== PBANKA_1422400 – importin subunit beta, putative, Plasmodium berghei ==

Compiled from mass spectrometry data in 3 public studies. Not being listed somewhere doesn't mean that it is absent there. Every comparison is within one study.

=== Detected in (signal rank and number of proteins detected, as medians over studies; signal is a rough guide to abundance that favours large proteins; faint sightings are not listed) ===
- zygotes: rank 410 of 1200 (1 study)
- schizonts: rank 610 of 1800 (1 study)
- salivary gland (Anopheles gambiae with Plasmodium berghei): rank 2000 of 3000 (1 study)

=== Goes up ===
- Plasmodium berghei infection vs uninfected — salivary glands of adult female Anopheles gambiae mosquitoes — quantified only in P. berghei infected (n=3)